## WASHC4 (WASH complex subunit 4), Bos taurus

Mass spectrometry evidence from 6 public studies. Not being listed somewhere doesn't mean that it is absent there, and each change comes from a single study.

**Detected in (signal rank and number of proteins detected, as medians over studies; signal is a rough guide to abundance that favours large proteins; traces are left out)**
4-6 cell embryo	#420 of 1600 (1 study)
kidney	#790 of 5200 (1 study)
8-12 cell embryo	#480 of 1600 (1 study)
embryo	#930 of 1700 (1 study)
blastocyst	#1100 of 2000 (1 study)
granulosa cells	#1700 of 4100 (1 study)
anterior pituitary	#2100 of 3800 (1 study)
arcuate nucleus	#3000 of 4300 (1 study)